**TG 17:0_20:5_22:6**

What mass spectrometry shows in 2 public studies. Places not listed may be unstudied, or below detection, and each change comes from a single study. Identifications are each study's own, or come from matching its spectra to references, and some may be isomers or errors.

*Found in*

- skeletal muscle (Danio rerio)	1 study
- liver (Mus musculus)	1 study

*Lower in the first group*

- Fads2 knockout vs wild type — liver of 8-10 week old male C57BL/6J mice — 1.9× (n=3)